ech-1.2, Enoyl-CoA Hydratase in Caenorhabditis elegans [Q9BIC3]

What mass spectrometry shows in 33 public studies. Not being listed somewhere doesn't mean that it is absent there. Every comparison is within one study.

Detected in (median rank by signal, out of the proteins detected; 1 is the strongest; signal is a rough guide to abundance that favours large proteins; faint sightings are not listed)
- dauer larva: no. 140 of 3100 (1 study)
- intestine: no. 140 of 2100 (1 study)
- whole animal: no. 200 of 4300 (5 studies, 110 to 350)
- young adult: no. 180 of 3000 (4 studies, 160 to 280)
- larva: no. 250 of 3300 (1 study)
- L4 larva: no. 190 of 1700 (1 study)
- whole organism: no. 300 of 3800 (7 studies, 190 to 430)
- whole worm: no. 190 of 1400 (1 study)
- whole body (Caenorhabditis elegans with Salmonella enterica): no. 96 of 320 (1 study)
- gonad: no. 290 of 2500 (1 study)
- whole body: no. 260 of 1800 (9 studies, middle half 250 to 330)
- germline: no. 180 of 720 (1 study)
- adult worm: no. 310 of 2100 (1 study)
- embryo: no. 430 of 1900 (1 study)

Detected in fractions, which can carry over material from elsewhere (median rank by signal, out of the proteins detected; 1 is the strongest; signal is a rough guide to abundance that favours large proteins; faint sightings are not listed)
- whole-animal lysate, insoluble fraction: no. 74 of 2700 (1 study)
- whole animal, insoluble fraction: no. 110 of 3900 (1 study)
- whole animal, polysomes: no. 200 of 2900 (1 study)
- whole-animal lysate, soluble fraction: no. 300 of 4000 (1 study)

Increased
- rpn-6 RNAi vs empty vector RNAi [whole day 5 adult Caenorhabditis elegans worms]: 1.5x (n=3)

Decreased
- adult day 5 vs adult day 1 [single whole adult Caenorhabditis elegans worms]: 1.6x (n=11)
- added Sip1 vs no added chaperone [soluble fraction of lysate from non-synchronized hsp-17 deletion Caenorhabditis elegans heated at 37 °C]: 1.5x (n=4)

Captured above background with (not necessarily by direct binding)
- UV-crosslinked vs non-crosslinked oligo(dT) capture, wild type [oligo(dT) pull-downs from young adult wild-type Caenorhabditis elegans worms]: 9.5x (n=2)

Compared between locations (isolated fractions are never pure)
- gonad vs intestine, single-worm tissue [Caenorhabditis elegans]: 3x lower (n=6)
- gonad vs intestine, tissue pooled from five worms [Caenorhabditis elegans]: 2.8x lower (n=4)
- gonad vs intestine [Caenorhabditis elegans]: 2x lower (n=3)